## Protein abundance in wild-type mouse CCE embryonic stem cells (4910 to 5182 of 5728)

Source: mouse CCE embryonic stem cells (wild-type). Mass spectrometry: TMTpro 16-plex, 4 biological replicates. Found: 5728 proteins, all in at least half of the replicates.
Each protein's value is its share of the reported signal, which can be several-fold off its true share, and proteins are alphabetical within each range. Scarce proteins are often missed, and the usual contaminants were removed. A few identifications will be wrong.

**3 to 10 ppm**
gene,protein_id,description
Aggf1,Q7TN31,Angiogenic factor with G patch and FHA domains 1
Angel2,Q8K1C0,Protein angel homolog 2
Ankrd27,Q3UMR0,Ankyrin repeat domain-containing protein 27
Bend3,Q6PAL0,BEN domain-containing protein 3
Bex1,Q9R224,Protein BEX1
Brap,Q99MP8,BRCA1-associated protein
Cactin,Q9CS00,Splicing factor Cactin
Cenpa,O35216,Histone H3-like centromeric protein A
Cers5,Q9D6K9,Ceramide synthase 5
Dhdh,Q9DBB8,"Trans-1,2-dihydrobenzene-1,2-diol dehydrogenase"
Dpy19l1,A6X919,Protein C-mannosyl-transferase DPY19L1
Dtnb,O70585,Dystrobrevin beta
Fam193a,Q8CGI1,Protein FAM193A
Fam83d,Q9D7I8,Protein FAM83D
Fer,P70451,Tyrosine-protein kinase Fer
Fxyd6,Q9D164,FXYD domain-containing ion transport regulator 6
Ggta1,P23336,"N-acetyllactosaminide alpha-1,3-galactosyltransferase"
Hspa12a,Q8K0U4,Heat shock 70 kDa protein 12A
Ing5,Q9D8Y8,Inhibitor of growth protein 5
Klhl22,Q99JN2,Kelch-like protein 22
Lrrc14,Q8VC16,Leucine-rich repeat-containing protein 14
Mboat7,Q8CHK3,Membrane-bound acylglycerophosphatidylinositol O-acyltransferase MBOAT7
Mief1,Q8BGV8,Mitochondrial dynamics protein MID51
Mmaa,Q8C7H1,"Methylmalonic aciduria type A homolog, mitochondrial"
Mmp14,P53690,Matrix metalloproteinase-14
Mrnip,Q9D1F5,MRN complex-interacting protein
Mul1,Q8VCM5,Mitochondrial ubiquitin ligase activator of NFKB 1
Nbr1,P97432,Next to BRCA1 gene 1 protein
Nhsl3,A2A7S8,NHS-like protein 3
Orc1,Q9Z1N2,Origin recognition complex subunit 1
Parp2,O88554,Poly [ADP-ribose] polymerase 2
Pde6d,O55057,"Retinal rod rhodopsin-sensitive cGMP 3',5'-cyclic phosphodiesterase subunit delta"
Pdss2,Q33DR3,All trans-polyprenyl-diphosphate synthase PDSS2
Pja2,Q80U04,E3 ubiquitin-protein ligase Praja-2
Poc1a,Q8JZX3,POC1 centriolar protein homolog A
Ptcd2,Q8R3K3,"Pentatricopeptide repeat-containing protein 2, mitochondrial"
Ralgapb,Q8BQZ4,Ral GTPase-activating protein subunit beta
Rnf34,Q99KR6,E3 ubiquitin-protein ligase RNF34
Scamp4,Q9JKV5,Secretory carrier-associated membrane protein 4
Scfd2,Q8BTY8,Sec1 family domain-containing protein 2
Sdcbp,O08992,Syntenin-1
Ska2,Q9CR46,SKA complex subunit 2
Slc15a1,Q9JIP7,Solute carrier family 15 member 1
Smyd3,Q9CWR2,Histone-lysine N-methyltransferase SMYD3
Snapc1,Q8K0S9,snRNA-activating protein complex subunit 1
Stard5,Q9EPQ7,StAR-related lipid transfer protein 5
Trim35,Q8C006,E3 ubiquitin-protein ligase TRIM35
Ttf1,Q62187,Transcription termination factor 1
Vezt,Q3ZK22,Vezatin
Vps39,Q8R5L3,Vam6/Vps39-like protein
Ythdc2,B2RR83,3'-5' RNA helicase YTHDC2
Zbtb11,G5E8B9,Zinc finger and BTB domain-containing protein 11
Znf24,Q91VN1,Zinc finger protein 24
Znf511,Q6P0X2,Zinc finger protein 511

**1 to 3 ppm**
gene_name,accession,protein
Abhd16a,Q9Z1Q2,Phosphatidylserine lipase ABHD16A
Abtb1,Q99LJ2,Ankyrin repeat and BTB/POZ domain-containing protein 1
Actr5,Q80US4,Actin-related protein 5
Ada,P03958,Adenosine deaminase
Afg2b,A0A7N9VSG0,ATPase family gene 2 protein homolog B
Agfg2,Q80WC7,Arf-GAP domain and FG repeat-containing protein 2
Alg11,Q3TZM9,"GDP-Man:Man(3)GlcNAc(2)-PP-Dol alpha-1,2-mannosyltransferase"
Alkbh4,Q9D8F1,Alpha-ketoglutarate-dependent dioxygenase alkB homolog 4
Alkbh8,Q80Y20,tRNA (carboxymethyluridine(34)-5-O)-methyltransferase ALKBH8
Alpk3,Q924C5,Alpha-protein kinase 3
Ankrd10,Q99LW0,Ankyrin repeat domain-containing protein 10
Ankrd33b,Q3U0L2,Ankyrin repeat domain-containing protein 33B
Anks1a,P59672,Ankyrin repeat and SAM domain-containing protein 1A
Ano6,Q6P9J9,Anoctamin-6
Aplf,Q9D842,Aprataxin and PNK-like factor
Arfip2,Q8K221,Arfaptin-2
Arl6ip5,Q8R5J9,PRA1 family protein 3
Asap2,Q7SIG6,"Arf-GAP with SH3 domain, ANK repeat and PH domain-containing protein 2"
Asb3,Q9WV72,Ankyrin repeat and SOCS box protein 3
Atp11c,Q9QZW0,Phospholipid-transporting ATPase 11C
B4galnt4,Q766D5,N-acetyl-beta-glucosaminyl-glycoprotein 4-beta-N-acetylgalactosaminyltransferase 1
Bap1,Q99PU7,Ubiquitin carboxyl-terminal hydrolase BAP1
Baz1a,O88379,Bromodomain adjacent to zinc finger domain protein 1A
Bbx,Q8VBW5,HMG box transcription factor BBX
C9orf72,Q6DFW0,Guanine nucleotide exchange factor C9orf72 homolog
Caap1,Q8VDY9,Caspase activity and apoptosis inhibitor 1
Cadm1,Q8R5M8,Cell adhesion molecule 1
Calcoco2,A2A6M5,Calcium-binding and coiled-coil domain-containing protein 2
Camk2b,P28652,Calcium/calmodulin-dependent protein kinase type II subunit beta
Casp8,O89110,Caspase-8
Ccdc127,Q3TC33,Coiled-coil domain-containing protein 127
Ccdc137,Q8R0K4,Coiled-coil domain-containing protein 137
Cdc25a,P48964,M-phase inducer phosphatase 1
Cdc42bpa,Q3UU96,Serine/threonine-protein kinase MRCK alpha
Cenph,Q9QYM8,Centromere protein H
Cep120,Q7TSG1,Centrosomal protein of 120 kDa
Cfap97,Q6ZPR1,Cilia- and flagella-associated protein 97
Chchd5,Q9CQP3,Coiled-coil-helix-coiled-coil-helix domain-containing protein 5
Ciao2a,Q9DCL2,Cytosolic iron-sulfur assembly component 2A
Cnnm3,Q32NY4,Metal transporter CNNM3
Col1a1,P11087,Collagen alpha-1(I) chain
Col4a2,P08122,Collagen alpha-2(IV) chain
Cradd,O88843,Death domain-containing protein CRADD
Creb1,Q01147,Cyclic AMP-responsive element-binding protein 1
Cry1,P97784,Cryptochrome-1
Cry2,Q9R194,Cryptochrome-2
Ddx31,Q6NZQ2,ATP-dependent DNA helicase DDX31
Decr1,Q9CQ62,"2,4-dienoyl-CoA reductase [(3E)-enoyl-CoA-producing], mitochondrial"
Dhrs11,Q3U0B3,Dehydrogenase/reductase SDR family member 11
Dhx33,Q80VY9,ATP-dependent RNA helicase DHX33
Dnaaf2,Q8BPI1,Protein kintoun
Dph1,Q5NCQ5,2-(3-amino-3-carboxypropyl)histidine synthase subunit 1
Dpysl4,O35098,Dihydropyrimidinase-related protein 4
Eif2ak3,Q9Z2B5,Eukaryotic translation initiation factor 2-alpha kinase 3
Enc1,O35709,Ectoderm-neural cortex protein 1
Enpp3,Q6DYE8,Ectonucleotide pyrophosphatase/phosphodiesterase family member 3
Epn1,Q80VP1,Epsin-1
Erbin,Q80TH2,Erbin
Ercc6,F8VPZ5,DNA excision repair protein ERCC-6
Exog,Q8C163,"Nuclease EXOG, mitochondrial"
Exosc3,Q7TQK4,Exosome complex component RRP40
Fahd1,Q8R0F8,"Oxaloacetate tautomerase FAHD1, mitochondrial"
Fars2,Q99M01,"Phenylalanine--tRNA ligase, mitochondrial"
Fbxo42,Q6PDJ6,F-box only protein 42
Fech,P22315,"Ferrochelatase, mitochondrial"
Fhl1,P97447,Four and a half LIM domains protein 1
Fkbp14,P59024,Peptidyl-prolyl cis-trans isomerase FKBP14
Focad,A2AKG8,Focadhesin
Fut8,Q9WTS2,"Alpha-(1,6)-fucosyltransferase"
Fyco1,Q8VDC1,FYVE and coiled-coil domain-containing protein 1
Fzr1,Q9R1K5,Fizzy-related protein homolog
Gcc1,Q9D4H2,GRIP and coiled-coil domain-containing protein 1
Gen1,Q8BMI4,Flap endonuclease GEN homolog 1
Gng2,P63213,Guanine nucleotide-binding protein G(I)/G(S)/G(O) subunit gamma-2
Gosr2,O35166,Golgi SNAP receptor complex member 2
Gprasp2,Q8BUY8,G-protein coupled receptor-associated sorting protein 2
Hal,P35492,Histidine ammonia-lyase
Hap1,O35668,Huntingtin-associated protein 1
Heatr6,Q6P1G0,HEAT repeat-containing protein 6
Hsd17b8,P50171,(3R)-3-hydroxyacyl-CoA dehydrogenase
Hsdl1,Q8BTX9,Inactive hydroxysteroid dehydrogenase-like protein 1
Ift52,Q62559,Intraflagellar transport protein 52 homolog
Il6st,Q00560,Interleukin-6 receptor subunit beta
Ino80c,Q8BHA0,INO80 complex subunit C
Itpka,Q8R071,Inositol-trisphosphate 3-kinase A
Jam3,Q9D8B7,Junctional adhesion molecule C
Jmy,Q9QXM1,Junction-mediating and -regulatory protein
Kat2a,Q9JHD2,Histone acetyltransferase KAT2A
Kat5,Q8CHK4,Histone acetyltransferase KAT5
Kcnc3,Q63959,Voltage-gated potassium channel KCNC3
Kif18b,Q6PFD6,Kinesin-like protein KIF18B
Klhl25,Q8R2P1,Kelch-like protein 25
Lefty2,P57785,Left-right determination factor 2
Lrch3,Q8BVU0,DISP complex protein LRCH3
Lrrc34,Q9DAM1,Leucine-rich repeat-containing protein 34
Lrrfip1,Q3UZ39,Leucine-rich repeat flightless-interacting protein 1
Lyplal1,Q3UFF7,Lysophospholipase-like protein 1
Man1b1,A2AJ15,"Endoplasmic reticulum mannosyl-oligosaccharide 1,2-alpha-mannosidase"
Map3k2,Q61083,Mitogen-activated protein kinase kinase kinase 2
Med14,A2ABV5,Mediator of RNA polymerase II transcription subunit 14
Mex3c,Q05A36,RNA-binding E3 ubiquitin-protein ligase MEX3C
Mib1,Q80SY4,E3 ubiquitin-protein ligase MIB1
Mier3,Q3UHF3,Mesoderm induction early response protein 3
Mmgt1,Q8K273,ER membrane protein complex subunit 5
Mrpl27,Q99N92,Large ribosomal subunit protein bL27m
Mtbp,Q8BJS8,Mdm2-binding protein
Mterf2,Q8BKY8,"Transcription termination factor 2, mitochondrial"
Mtif2,Q91YJ5,"Translation initiation factor IF-2, mitochondrial"
Mtm1,Q9Z2C5,Myotubularin
Mtmr10,Q7TPM9,Myotubularin-related protein 10
Mtmr4,Q91XS1,"Phosphatidylinositol-3,5-bisphosphate 3-phosphatase MTMR4"
Mvb12a,Q78HU3,Multivesicular body subunit 12A
Nckap5l,Q6GQX2,Nck-associated protein 5-like
Nedd1,P33215,Protein NEDD1
Ngly1,Q9JI78,Peptide-N(4)-(N-acetyl-beta-glucosaminyl)asparagine amidase
Nodal,P43021,Nodal
Npat,Q8BMA5,Protein NPAT
Nrbf2,Q8VCQ3,Nuclear receptor-binding factor 2
Ofd1,Q80Z25,Centriole and centriolar satellite protein OFD1
Paip2b,Q91W45,Polyadenylate-binding protein-interacting protein 2B
Palm,Q9Z0P4,Paralemmin-1
Parp16,Q7TMM8,Protein mono-ADP-ribosyltransferase PARP16
Patz1,Q5NBY9,POZ (BTB) and AT hook-containing zinc finger 1
Pgs1,Q8BHF7,"CDP-diacylglycerol--glycerol-3-phosphate 3-phosphatidyltransferase, mitochondrial"
Phf21a,Q6ZPK0,PHD finger protein 21A
Phkg2,Q9DB30,"Phosphorylase b kinase gamma catalytic chain, liver/testis isoform"
Phldb1,Q6PDH0,Pleckstrin homology-like domain family B member 1
Pigx,Q99LV7,"GPI alpha-1,4-mannosyltransferase I, stabilizing subunit"
Pik3c2a,Q61194,Phosphatidylinositol 4-phosphate 3-kinase C2 domain-containing subunit alpha
Pik3r1,P26450,Phosphatidylinositol 3-kinase regulatory subunit alpha
Pim1,P06803,Serine/threonine-protein kinase pim-1
Plaur,P35456,Urokinase plasminogen activator surface receptor
Pof1b,Q8K4L4,Protein POF1B
Pofut1,Q91ZW2,GDP-fucose protein O-fucosyltransferase 1
Pon2,Q62086,Serum paraoxonase/arylesterase 2
Ppcdc,Q8BZB2,Phosphopantothenoylcysteine decarboxylase
Pphln1,Q8K2H1,Periphilin-1
Ppp1r9b,Q6R891,Neurabin-2
Psap,Q61207,Prosaposin
Psmf1,Q8BHL8,Proteasome inhibitor PI31 subunit
Pten,O08586,"Phosphatidylinositol 3,4,5-trisphosphate 3-phosphatase and dual-specificity protein phosphatase PTEN"
Ptpn14,Q62130,Tyrosine-protein phosphatase non-receptor type 14
Ptpn3,A2ALK8,Tyrosine-protein phosphatase non-receptor type 3
Rab34,Q64008,Ras-related protein Rab-34
Rab40c,Q8VHQ4,Ras-related protein Rab-40C
Rbfa,Q6P3B9,"Putative ribosome-binding factor A, mitochondrial"
Rc3h2,P0C090,Roquin-2
Rhox5,P52651,Homeobox protein Rhox5
Rictor,Q6QI06,Rapamycin-insensitive companion of mTOR
Rnf10,Q3UIW5,E3 ubiquitin-protein ligase RNF10
Rnf187,Q8BFX1,E3 ubiquitin-protein ligase RNF187
Rnpc3,Q3UZ01,RNA-binding region-containing protein 3
Rps6ka5,Q8C050,Ribosomal protein S6 kinase alpha-5
Rrp8,Q9DB85,Ribosomal RNA-processing protein 8
Rspry1,Q8BVR6,RING finger and SPRY domain-containing protein 1
Rufy3,Q9D394,Protein RUFY3
Rwdd1,Q9CQK7,RWD domain-containing protein 1
Scrn1,Q9CZC8,Secernin-1
Sestd1,Q80UK0,SEC14 domain and spectrin repeat-containing protein 1
Sgo2a,Q7TSY8,Shugoshin 2A
Sh3bp4,Q921I6,SH3 domain-binding protein 4
Sirt2,Q8VDQ8,NAD-dependent protein deacetylase sirtuin-2
Slc20a2,Q80UP8,Sodium-dependent phosphate transporter 2
Slc25a25,A2ASZ8,Mitochondrial adenyl nucleotide antiporter SLC25A25
Slc25a33,Q3TZX3,Solute carrier family 25 member 33
Slc25a36,Q922G0,Solute carrier family 25 member 36
Slc27a2,O35488,Long-chain fatty acid transport protein 2
Slc33a1,Q99J27,Acetyl-coenzyme A transporter 1
Snta1,Q61234,Alpha-1-syntrophin
Snx15,Q91WE1,Sorting nexin-15
Snx9,Q91VH2,Sorting nexin-9
Spire2,Q8K1S6,Protein spire homolog 2
Ssbp3,Q9D032,Single-stranded DNA-binding protein 3
Stk11,Q9WTK7,Serine/threonine-protein kinase STK11
Stk17b,Q8BG48,Serine/threonine-protein kinase 17B
Szrd1,Q6NXN1,SUZ RNA-binding domain-containing
Tab2,Q99K90,TGF-beta-activated kinase 1 and MAP3K7-binding protein 2
Tab3,Q571K4,TGF-beta-activated kinase 1 and MAP3K7-binding protein 3
Taok2,Q6ZQ29,Serine/threonine-protein kinase TAO2
Tbc1d23,Q8K0F1,TBC1 domain family member 23
Tecpr1,Q80VP0,Tectonin beta-propeller repeat-containing protein 1
Thtpa,Q8JZL3,Thiamine-triphosphatase
Tm9sf1,Q9DBU0,Transmembrane 9 superfamily member 1
Tmem106b,Q80X71,Transmembrane protein 106B
Tmem128,Q9CZB9,Transmembrane protein 128
Tmem51,Q99LG1,Transmembrane protein 51
Traf2,P39429,TNF receptor-associated factor 2
Traf7,Q922B6,E3 ubiquitin-protein ligase TRAF7
Trim59,Q922Y2,Tripartite motif-containing protein 59
Trmt44,Q9D2Q2,Probable tRNA (uracil-O(2)-)-methyltransferase
Trps1,Q925H1,Zinc finger transcription factor Trps1
Tsc1,Q9EP53,Hamartin
Tsr3,Q5HZH2,18S rRNA aminocarboxypropyltransferase
Tubgcp4,Q9D4F8,Gamma-tubulin complex component 4
Tubgcp5,Q8BKN5,Gamma-tubulin complex component 5
Tubgcp6,G5E8P0,Gamma-tubulin complex component 6
Tvp23b,Q9D8T4,Golgi apparatus membrane protein TVP23 homolog B
Uros,P51163,Uroporphyrinogen-III synthase
Usf2,Q64705,Upstream stimulatory factor 2
Usp3,Q91W36,Ubiquitin carboxyl-terminal hydrolase 3
Usp46,P62069,Ubiquitin carboxyl-terminal hydrolase 46
Vamp8,O70404,Vesicle-associated membrane protein 8
Vps13a,Q5H8C4,Intermembrane lipid transfer protein VPS13A
Vps13b,Q80TY5,Intermembrane lipid transfer protein VPS13B
Vps37b,Q8R0J7,Vacuolar protein sorting-associated protein 37B
Wasf1,Q8R5H6,Actin-binding protein WASF1
Wdr41,Q3UDP0,WD repeat-containing protein 41
Wdr91,Q7TMQ7,WD repeat-containing protein 91
Wee1,P47810,Wee1-like protein kinase
Whamm,Q571B6,"WASP homolog-associated protein with actin, membranes and microtubules"
Wrn,O09053,Bifunctional 3'-5' exonuclease/ATP-dependent helicase WRN
Zfp292,Q9Z2U2,Zinc finger protein 292
Zfyve16,Q80U44,Zinc finger FYVE domain-containing protein 16
Zmynd19,Q9CQG3,Zinc finger MYND domain-containing protein 19
Znf185,Q62394,Zinc finger protein 185
Znf326,O88291,DBIRD complex subunit ZNF326
Znf462,B1AWL2,Zinc finger protein 462
Zrsr2,Q62377,U2 small nuclear ribonucleoprotein auxiliary factor 35 kDa subunit-related protein 2
Zxdc,Q8C8V1,Zinc finger protein ZXDC